**Saccharomyces cerevisiae GDP-mannose transporter 1 (VRG4) [P40107]**

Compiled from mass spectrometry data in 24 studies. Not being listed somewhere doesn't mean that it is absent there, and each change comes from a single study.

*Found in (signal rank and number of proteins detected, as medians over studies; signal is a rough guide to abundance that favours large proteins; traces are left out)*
- cultured cells: rank 1800 of 3600 (16 studies, middle half 1500 to 2100)

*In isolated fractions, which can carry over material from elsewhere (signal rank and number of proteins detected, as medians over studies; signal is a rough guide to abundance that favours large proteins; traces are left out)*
- cultured cells, 24,000 g pellet: rank 390 of 3400 (1 study)
- cultured cells, 12,000 g pellet: rank 550 of 3600 (1 study)

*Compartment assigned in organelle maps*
- Golgi apparatus: yeast cells

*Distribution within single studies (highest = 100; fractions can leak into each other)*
- fractions of cultured cells: ER membranes, Rtn1 immunoisolation 100, carbonate-washed membranes 87, crude membranes 39, whole 5
- fractions of cultured cells: 24,000 g pellet 100, 12,000 g pellet 70, 6,000 g pellet 28

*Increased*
- Saccharomyces cerevisiae chemostat cultures at dilution rate 0.2 per hour | nitrogen limitation (C/N 50) vs carbon limitation | 2.7-fold (n=2)
- Saccharomyces cerevisiae chemostat cultures at dilution rate 0.2 per hour | nitrogen limitation (C/N 115) vs carbon limitation | 3.2-fold (n=2)
- Saccharomyces cerevisiae cells | 2 h recovery vs YPE growth, wild type | 2-fold (n=3)

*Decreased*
- chromatin fraction of alpha-factor G1-arrested Saccharomyces cerevisiae cells | Zeocin vs untreated, in wild-type cells | 1.8-fold (n=3)

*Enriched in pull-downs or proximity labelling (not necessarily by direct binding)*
- anti-FLAG pull-downs from lysed mitochondria of Saccharomyces cerevisiae | Phb2-FLAG pull-down vs untagged wild-type control, LDS elution | 2.7-fold (n=3)